**Probable extracellular solute-binding protein (BP0363), Bordetella pertussis [Q7VSP0]**

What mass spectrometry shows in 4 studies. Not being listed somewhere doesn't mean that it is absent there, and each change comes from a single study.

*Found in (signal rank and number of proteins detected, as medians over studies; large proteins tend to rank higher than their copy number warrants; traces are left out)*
cultured cells	#1100 of 1900 (2 studies, 800 to 1300)

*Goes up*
Bordetella pertussis Tohama I cultured in Steiner-Scholte medium | iron-depleted vs iron-replete medium, wild type | 3.5-fold (n=4)
Bordetella pertussis Tohama I bacterial cells grown in Stainer-Scholte medium | JN1 rplN 5'-UTR mutant vs wild type | 1.6-fold (n=3)
Bordetella pertussis Tohama I cells from batch bioreactor cultures in chemically defined Stainer-Scholte-derived medium | 18 h 45 min vs 12 h of batch culture | 1.6-fold (n=3)